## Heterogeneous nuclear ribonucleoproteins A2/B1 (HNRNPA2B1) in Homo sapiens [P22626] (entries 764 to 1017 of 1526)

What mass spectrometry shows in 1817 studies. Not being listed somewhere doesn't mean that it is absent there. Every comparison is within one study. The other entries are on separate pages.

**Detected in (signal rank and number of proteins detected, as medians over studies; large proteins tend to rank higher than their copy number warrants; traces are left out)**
ileal surface epithelium [no. 92 of 1100 (1 study)]
adipose tissue mast cells [no. 160 of 3000 (1 study)]
kidney [no. 150 of 2700 (10 studies, middle half 54 to 170)]
nasal mucosa [no. 140 of 2400 (2 studies, 140 to 150)]
LM2 cells [no. 250 of 7400 (1 study)]
vertebral bone marrow [no. 81 of 760 (1 study)]
hepatocyte spheroids [no. 170 of 3200 (3 studies, 140 to 250)]
cancer-associated fibroblasts [no. 240 of 6700 (2 studies, 110 to 370)]
medulla-derived Silk-Ovarioids [no. 72 of 580 (1 study)]
skull [no. 200 of 4200 (2 studies, 99 to 290)]
colon submucosa/wall [no. 160 of 3000 (1 study)]
skin [no. 130 of 1800 (17 studies, middle half 100 to 170)]
premotor cortex [no. 190 of 3700 (1 study)]
oral squamous cell carcinoma tissue [no. 130 of 1700 (1 study)]
CHME3 cells [no. 190 of 3800 (1 study)]
olfactory mucosa [no. 180 of 3300 (1 study)]
Huh-7 Lunet cells [no. 160 of 2700 (1 study)]
spinal cord [no. 92 of 820 (1 study)]
right atrium [no. 240 of 5200 (2 studies, 230 to 240)]
BJ fibroblasts [no. 160 of 2500 (1 study)]
white blood cells [no. 150 of 2100 (2 studies, 100 to 200)]
liver [no. 230 of 4700 (21 studies, middle half 120 to 400)]
heart [no. 180 of 2800 (5 studies, 120 to 980)]
leukocytes [no. 100 of 880 (1 study)]
trophectoderm stem cells [no. 190 of 3000 (1 study)]
gastric tumor tissue [no. 130 of 1500 (1 study)]
gingival crevicular fluid (Homo sapiens with microbial community) [no. 170 of 2500 (1 study)]
hippocampus [no. 220 of 4100 (4 studies, 180 to 410)]
placenta barrier model [no. 290 of 7000 (1 study)]
Tig120 fibroblasts [no. 210 of 3500 (1 study)]
perirhinal cortex [no. 250 of 4900 (1 study)]
small intestine epithelium [no. 100 of 890 (1 study)]
muscle-tendon tissue [no. 200 of 3000 (1 study)]
hepatocytes [no. 220 of 3500 (7 studies, 170 to 360)]
gingival epithelial cells [no. 120 of 1100 (1 study)]
cerebellar cortex [no. 130 of 1100 (2 studies, 45 to 210)]
mammary gland [no. 120 of 950 (1 study)]
liver spheroids [no. 240 of 3700 (2 studies, 220 to 250)]
myospheres [no. 190 of 2500 (1 study)]
dental pulp [no. 120 of 870 (1 study)]
pancreatic tumor stroma [no. 170 of 1900 (1 study)]
vertebral bone [no. 75 of 360 (1 study)]
left atrium [no. 300 of 5300 (1 study)]
white matter [no. 180 of 2000 (6 studies, 110 to 520)]
tumor interstitial fluid [no. 150 of 1400 (2 studies, 91 to 210)]
dorsolateral prefrontal cortex [no. 220 of 2800 (1 study)]
subcutaneous adipose tissue [no. 230 of 3100 (4 studies, 180 to 320)]
substantia nigra [no. 290 of 4800 (3 studies, 150 to 610)]
adipocytes [no. 260 of 3700 (2 studies, 160 to 360)]
3D bone model [no. 250 of 3300 (1 study)]
CA1 region of hippocampus [no. 310 of 5300 (1 study)]
primary hepatocytes [no. 300 of 4900 (3 studies, 140 to 590)]
carotid artery [no. 200 of 2200 (1 study)]
left ventricle [no. 310 of 5000 (5 studies, 160 to 360)]
WM989-A6-G3 cells [no. 75 of 280 (1 study)]
MNT-1 cells [no. 340 of 5800 (2 studies, 54 to 630)]
liver microtissues [no. 160 of 1300 (1 study)]
olfactory bulb [no. 250 of 3000 (2 studies, 110 to 390)]
visceral adipose tissue [no. 220 of 2300 (3 studies, 140 to 220)]
lymph node perfusate [no. 180 of 1500 (1 study)]
infrarenal aorta [no. 230 of 2300 (1 study)]
right atrial appendage [no. 310 of 3900 (1 study)]
endometrial stromal cells [no. 180 of 1300 (1 study)]
cartilage [no. 120 of 620 (1 study)]
kidney stone [no. 100 of 400 (1 study)]
podocytes [no. 260 of 2700 (2 studies, 57 to 460)]
bone marrow-derived mesenchymal stromal cells [no. 130 of 650 (1 study)]
femoral artery [no. 310 of 3600 (1 study)]
RT-112 cells [no. 260 of 2600 (2 studies, 53 to 460)]
bone marrow stromal stem cells [no. 310 of 3700 (1 study)]
meninges [no. 280 of 2800 (2 studies, 240 to 310)]
frontal cortex [no. 310 of 3500 (6 studies, 180 to 660)]
carotid atherosclerotic plaque [no. 290 of 3000 (2 studies, 230 to 350)]
Hs68 cells [no. 180 of 1200 (1 study)]
coronary artery [no. 160 of 880 (1 study)]
epiretinal membrane [no. 180 of 1200 (1 study)]
T24 cells [no. 360 of 4400 (4 studies, 33 to 3900)]
nasal secretions [no. 200 of 1400 (1 study)]
amnion [no. 250 of 2100 (1 study)]
OCI-Ly1 cells [no. 490 of 7900 (1 study)]
occipital cortex [no. 350 of 3800 (1 study)]
bone marrow stromal cells [no. 300 of 2800 (2 studies, 150 to 450)]
hepatocyte-like cells [no. 330 of 3300 (1 study)]
adrenal medulla [no. 290 of 2400 (1 study)]
jaw bone [no. 80 of 190 (1 study)]
synovial membrane [no. 490 of 7000 (1 study)]
MSTO-211H spheroids [no. 110 of 360 (1 study)]
gastric tumor stroma [no. 240 of 1500 (1 study)]
skeletal muscle myotubes [no. 350 of 3400 (2 studies, 340 to 370)]
tear fluid and conjunctival cells [no. 200 of 1100 (1 study)]
mitral valve [no. 260 of 1900 (2 studies, 250 to 280)]
mural thrombus [no. 260 of 1700 (1 study)]
pancreatic cancer cell lines [no. 360 of 3500 (1 study)]
myocardium [no. 340 of 2800 (1 study)]
amygdala [no. 260 of 1700 (1 study)]
MKN45 cells [no. 310 of 2400 (1 study)]
hTERT-BJ-5ta fibroblasts [no. 310 of 2300 (1 study)]
uterine fluid [no. 320 of 2400 (1 study)]
bronchoalveolar lavage fluid [no. 280 of 1800 (5 studies, 190 to 390)]
skin dermal-epidermal junction [no. 200 of 920 (1 study)]
HFF cells infected with parasites (Toxoplasma gondii with Homo sapiens) [no. 420 of 4000 (1 study)]
surgical drain fluid [no. 280 of 1700 (1 study)]
ocular surface [no. 270 of 1600 (1 study)]
brainstem [no. 420 of 4000 (1 study)]
left atrial appendage [no. 320 of 2200 (1 study)]
dermis [no. 320 of 2300 (3 studies, 130 to 920)]
heart left ventricle [no. 380 of 3100 (5 studies, 260 to 510)]
articular cartilage [no. 170 of 630 (3 studies, 120 to 560)]
nasopharyngeal swab (Homo sapiens with Severe acute respiratory syndrome coronavirus 2) [no. 69 of 100 (1 study)]
NUGC-4 cells [no. 340 of 2300 (1 study)]
sonicate fluid [no. 300 of 1900 (2 studies, 220 to 380)]
stratum corneum [no. 420 of 3500 (1 study)]
outer annulus fibrosus [no. 280 of 1500 (1 study)]
gingival crevicular fluid [no. 210 of 880 (1 study)]
skeletal muscle fibers [no. 330 of 2200 (7 studies, 270 to 440)]
parietal cortex [no. 440 of 3700 (1 study)]
abdominal aorta [no. 180 of 600 (1 study)]
peritoneum [no. 130 of 320 (1 study)]
interventricular septum [no. 560 of 5400 (1 study)]
pleura [no. 580 of 5500 (1 study)]
bile [no. 350 of 2000 (2 studies, 310 to 400)]
anus [no. 400 of 2600 (1 study)]
temporal lobe [no. 480 of 3800 (1 study)]
cervix [no. 170 of 460 (1 study)]
buccal epithelial cells [no. 170 of 440 (1 study)]
HepaRG cells [no. 380 of 2200 (3 studies, 92 to 490)]
soleus muscle [no. 560 of 4700 (2 studies, 260 to 870)]
HFE145 cells [no. 420 of 2400 (1 study)]
cerebral arteries [no. 180 of 430 (1 study)]
MDA-MB-231-LM2 cells [no. 640 of 5600 (1 study)]
skeletal muscle [no. 430 of 2100 (17 studies, middle half 340 to 540)]
low-grade serous ovarian cancer cells [no. 550 of 3400 (1 study)]
drain fluid [no. 370 of 1500 (1 study)]
SNU-475 cells [no. 310 of 1000 (1 study)]
hair shaft [no. 200 of 440 (1 study)]
lens capsule [no. 250 of 680 (2 studies, 220 to 280)]
tear fluid [no. 510 of 2700 (6 studies, 240 to 950)]
thrombus [no. 420 of 1800 (2 studies, 140 to 690)]
prefrontal cortex [no. 400 of 1600 (3 studies, 220 to 990)]
vestibular schwannoma [no. 240 of 530 (1 study)]
skeletal muscle interstitial fluid [no. 200 of 380 (1 study)]
medulla oblongata [no. 560 of 2900 (1 study)]
brain parenchyma [no. 260 of 570 (1 study)]
sputum [no. 400 of 1400 (4 studies, 230 to 550)]
appendix [no. 490 of 2000 (1 study)]
type 1 skeletal muscle fibers [no. 470 of 1900 (1 study)]
intracranial artery [no. 220 of 420 (1 study)]
sural nerve [no. 330 of 920 (1 study)]
follicular fluid [no. 340 of 980 (1 study)]
type 2 skeletal muscle fibers [no. 500 of 1900 (1 study)]
germinal vesicle oocytes [no. 940 of 6000 (1 study)]
inner limiting membrane [no. 320 of 670 (1 study)]
oocytes [no. 540 of 1900 (1 study)]
inner annulus fibrosus [no. 400 of 970 (1 study)]
iris [no. 690 of 2800 (1 study)]
left ventricle myocardium [no. 690 of 2700 (2 studies, 180 to 1200)]
uterosacral ligament [no. 390 of 870 (1 study)]
lung fibroblasts on scaffold [no. 270 of 390 (1 study)]
arterial media [no. 350 of 670 (1 study)]
bronchoalveolar lavage fluid (Homo sapiens with Severe acute respiratory syndrome coronavirus 2) [no. 370 of 720 (1 study)]
saliva (microbial community with Homo sapiens) [no. 470 of 1100 (1 study)]
seminal vesicle [no. 600 of 1800 (1 study)]
peripheral nerve [no. 310 of 450 (1 study)]
NP/inner annulus fibrosus [no. 470 of 990 (1 study)]
blood serum [no. 470 of 980 (2 studies, 430 to 510)]
dental plaque (microbial community with Homo sapiens) [no. 760 of 2500 (1 study)]
saliva [no. 440 of 780 (6 studies, 240 to 550)]
lens [no. 500 of 980 (1 study)]
nucleus pulposus [no. 480 of 830 (1 study)]
2-cell embryo [no. 1300 of 6100 (1 study)]
right ventricle myocardium [no. 910 of 2600 (1 study)]
bone marrow reticulocytes [no. 760 of 1700 (1 study)]
blood [no. 610 of 950 (1 study)]
urine [no. 980 of 2300 (2 studies, 390 to 1600)]
cultured breast cell line [no. 1800 of 6900 (1 study)]
sperm [no. 1400 of 4000 (7 studies, 550 to 1900)]
reticulocytes [no. 800 of 1200 (1 study)]
K029A cells [no. 2000 of 6600 (1 study)]
infected red blood cells (Plasmodium falciparum with Homo sapiens) [no. 1200 of 1900 (1 study)]
occipital artery [no. 2000 of 4200 (1 study)]
platelets [no. 2000 of 3100 (1 study)]
temporal artery [no. 2400 of 4200 (1 study)]
blood platelets [no. 2500 of 4100 (1 study)]

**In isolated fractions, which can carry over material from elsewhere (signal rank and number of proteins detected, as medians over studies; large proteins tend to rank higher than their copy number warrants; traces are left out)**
HEK293 cells, chromatin [no. 1 of 4500 (1 study)]
HAP1 cells, nucleus [no. 1 of 2400 (1 study)]
HEK293 cells, nucleus [no. 1 of 1200 (1 study)]
REH cells, nucleus [no. 2 of 1400 (1 study)]
U2OS cells, chromatin [no. 4 of 3600 (2 studies, 3 to 5)]
Jurkat cells, nucleus [no. 3 of 1900 (1 study)]
HEK293 cells, Sarkosyl-soluble fraction [no. 4 of 3300 (1 study)]
KBM-7 cells, chromatin [no. 6 of 3200 (1 study)]
cerebral cortex, sarkosyl-insoluble fraction [no. 5 of 1800 (1 study)]
MIA PaCa-2 cells, membranes [no. 6 of 2300 (1 study)]
HEK293 cells, nucleoplasm [no. 8 of 3700 (2 studies, 1 to 16)]
HEK293F cells, nucleus [no. 11 of 5100 (1 study)]
kidney organoids, extracellular matrix [no. 10 of 3500 (1 study)]
U2OS cells, microtubule-enriched residue [no. 9 of 2800 (1 study)]
brain microvascular endothelial cells, culture medium [no. 8 of 1700 (1 study)]
U2OS cells, nucleus [no. 10 of 2300 (2 studies, 9 to 11)]
MDA-MB-231 cells, nucleus [no. 15 of 4600 (1 study)]
BEAS-2B cells, nucleus [no. 15 of 3600 (1 study)]
SU-DHL-5 cells, chromatin [no. 16 of 3400 (1 study)]
SH-SY5Y cells, cell surface [no. 14 of 2300 (1 study)]
KU812 cells, RNA-binding proteome [no. 11 of 1400 (1 study)]
A549 cells, nucleus [no. 12 of 1500 (1 study)]
HEK293T cells, polyG inclusions [no. 7 of 520 (1 study)]
HEK293T cells, microsomes [no. 25 of 6400 (1 study)]
NGP cells, plasma membrane [no. 24 of 5500 (1 study)]
kidney organoids, cellular fraction [no. 21 of 4100 (1 study)]
MCF7 cells, nucleus [no. 11 of 980 (1 study)]
fibroblasts, nucleus (Homo sapiens with Murine respirovirus) [no. 30 of 6600 (1 study)]
KG-1a cells, SMA-resistant membranes [no. 19 of 2700 (1 study)]
OE21 cells, culture medium [no. 13 of 1200 (1 study)]
fibroblasts, nucleus [no. 31 of 6600 (1 study)]
HCT116 cells, nucleus [no. 22 of 3100 (4 studies, 3 to 84)]
MEG-01 cells, secretome [no. 20 of 2300 (1 study)]
glioblastoma cells, mitochondria-associated membranes [no. 36 of 7500 (1 study)]
H522 cells, culture medium [no. 15 of 1300 (1 study)]
MDS-L cells, nucleus [no. 21 of 2400 (1 study)]
pancreatic cancer cells, culture medium [no. 16 of 1300 (1 study)]
rhabdomyosarcoma cells, membranes [no. 30 of 4500 (1 study)]
HL-60 cells, nucleus [no. 18 of 1600 (2 studies, 13 to 23)]
naive pluripotent stem cells, chromatin [no. 36 of 5600 (1 study)]
H1703 cells, culture medium [no. 16 of 1100 (1 study)]
MIA PaCa-2 cells, culture medium [no. 26 of 2500 (3 studies, 17 to 260)]
HD-MB03 cells, nucleus [no. 24 of 2200 (1 study)]
BLaER1 cells, chromatin [no. 36 of 4800 (1 study)]
brain, sarkosyl-insoluble fraction [no. 26 of 2500 (1 study)]
COLO 205 cells, culture medium [no. 25 of 2200 (1 study)]
NLF cells, plasma membrane [no. 35 of 4300 (1 study)]
U-87 MG cells, extracellular vesicles [no. 8 of 210 (1 study)]
H1650 cells, culture medium [no. 15 of 730 (1 study)]
pancreatic cancer stem cells, culture medium [no. 21 of 1400 (1 study)]
16HBE14o- cells, microvesicles [no. 35 of 3800 (1 study)]
neuroblastoma tumoroids, culture medium [no. 20 of 1200 (1 study)]
H2228 cells, culture medium [no. 21 of 1300 (1 study)]
engineered vascular tissue, soluble extract [no. 52 of 8100 (1 study)]
K562 cells, NP-40-soluble fraction [no. 43 of 5400 (1 study)]
H1299 cells, nuclear inclusions [no. 34 of 3300 (1 study)]
OMM2.5 cells, extracellular vesicles [no. 24 of 1600 (1 study)]
breast cancer cell lines, culture medium [no. 23 of 1500 (1 study)]
HT-29 cells, culture medium [no. 29 of 2200 (1 study)]
pancreatic ductal adenocarcinoma cells, secretome [no. 35 of 3100 (1 study)]
1411H cells, culture medium [no. 20 of 990 (1 study)]
HNSCC cell lines, culture medium [no. 35 of 3000 (1 study)]
foreskin fibroblasts, nucleus [no. 43 of 4500 (1 study)]
BxPC-3 cells, culture medium [no. 34 of 2600 (1 study)]
apoptotic bodies, extracellular vesicles [no. 32 of 2200 (1 study)]
HEK293T cells, FUS droplets [no. 34 of 2400 (1 study)]
coronary artery endothelial cells, nucleus [no. 24 of 1200 (1 study)]
fetal cortex cerebroids, cellular CHAPS-soluble fraction [no. 37 of 2700 (1 study)]
breast cancer bone metastatic cells, Dact1 condensates [no. 24 of 1100 (1 study)]
HCT116 cells, culture medium [no. 37 of 2400 (2 studies, 34 to 40)]
engineered vascular tissue, ECM-enriched extract (guanidine) [no. 67 of 7800 (1 study)]